== Caenorhabditis elegans CELE_Y82E9BR.16 – Major facilitator superfamily (MFS) profile domain-containing protein ==

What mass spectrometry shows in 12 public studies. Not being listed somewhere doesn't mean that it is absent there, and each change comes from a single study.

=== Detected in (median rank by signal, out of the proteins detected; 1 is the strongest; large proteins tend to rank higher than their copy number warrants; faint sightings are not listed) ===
- whole animal	rank 2200 of 5500 (2 studies, 2000 to 2500)
- intestine	rank 1500 of 2100 (1 study)
- larva	rank 1800 of 3300 (1 study)
- whole body	rank 2500 of 5100 (4 studies, 2000 to 3400)
- whole organism	rank 2800 of 4900 (3 studies, 2100 to 3200)

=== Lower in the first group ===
- UV-B (60 mJ/cm2, 6 h) vs mock treatment [whole L1 larvae of Caenorhabditis elegans (wild type N2)]: 1.7x (n=5)
- UV-B (60 mJ/cm2, 6 h) vs mock treatment [whole L1 larvae of Caenorhabditis elegans lin-52(n771) mutants]: 1.7x (n=5)

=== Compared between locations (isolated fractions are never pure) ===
- gonad vs intestine, single-worm tissue [Caenorhabditis elegans]: 14x lower (n=6)
- gonad vs intestine, tissue pooled from five worms [Caenorhabditis elegans]: 11x lower (n=4)
- gonad vs intestine [Caenorhabditis elegans]: 5.7x lower (n=3)